Title: Sus scrofa IQSEC1 IQ motif and Sec7 domain ArfGEF 1

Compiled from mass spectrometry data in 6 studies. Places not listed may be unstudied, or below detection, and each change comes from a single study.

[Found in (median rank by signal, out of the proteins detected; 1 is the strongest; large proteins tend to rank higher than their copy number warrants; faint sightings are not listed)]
- caudate nucleus — no. 1000 of 5100 (1 study)
- cerebral cortex — no. 1200 of 4600 (1 study)
- pancreas — no. 2300 of 6500 (2 studies, 2000 to 2600)
- lung — no. 2600 of 4600 (1 study)
- lung — no. 3200 of 6100 (1 study)
- endometrium — no. 3000 of 5100 (1 study)